PAL3, Phenylalanine ammonia-lyase 3, Arabidopsis thaliana [P45725]

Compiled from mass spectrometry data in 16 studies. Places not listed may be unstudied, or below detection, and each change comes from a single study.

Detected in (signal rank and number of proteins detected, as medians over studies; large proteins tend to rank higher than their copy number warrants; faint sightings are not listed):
leaf: no. 1300 of 3100 (4 studies, 570 to 1800)
seedling: no. 2600 of 5400 (7 studies, 1400 to 2700)
whole plant: no. 3200 of 7700 (2 studies, 1200 to 5100)

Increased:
24 h white light vs 0 h (etiolated), in whole seedlings of Arabidopsis thaliana Col-0 grown 3 days in the dark: 2x (n=3)
72 h white light vs 0 h (etiolated), in whole seedlings of Arabidopsis thaliana Col-0 grown 3 days in the dark: 2.7x (n=3)
96 h white light vs 0 h (etiolated), in whole seedlings of Arabidopsis thaliana Col-0 grown 3 days in the dark: 2.3x (n=3)
var1-1 mutant vs wild type, under cold stress at 12 °C, in whole Arabidopsis thaliana plants: 2x (n=3)

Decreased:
pNHP2 line vs wild type, in leaves of 28-day-old Arabidopsis thaliana plants: 1.8x (n=3)